Title: Leaf metabolites of field-grown Guinea grass after 50 days of +2 °C canopy warming compared with ambient temperature

Guinea grass (Panicum maximum) is a C4 tropical forage grass. In irrigated winter field plots in Brazil, infrared heaters warmed the canopy by 2 °C at ambient CO2, and other plots were left unheated. Youngest fully expanded leaves were sampled after 50 days of treatment and profiled by GC-MS.

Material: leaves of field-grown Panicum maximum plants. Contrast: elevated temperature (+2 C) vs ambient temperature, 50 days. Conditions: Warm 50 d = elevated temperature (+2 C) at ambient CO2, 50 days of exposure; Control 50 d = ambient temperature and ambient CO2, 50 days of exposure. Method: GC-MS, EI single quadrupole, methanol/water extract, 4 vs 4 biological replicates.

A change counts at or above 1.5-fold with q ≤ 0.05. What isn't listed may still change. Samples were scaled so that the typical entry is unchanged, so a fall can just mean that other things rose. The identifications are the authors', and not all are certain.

Of 138 compounds tested, 2 were higher and 1 lower in “Warm 50 d” than in “Control 50 d”.

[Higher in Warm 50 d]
metabolite	factor
Asparagine	7.7-fold
Melibiose	2.9-fold

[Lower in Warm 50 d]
molecule	factor
Oxalic acid	2.7-fold

Asparagine is higher under warming. Plants use this amino acid to transport and store nitrogen. Oxalic acid is lower in the warmed leaves.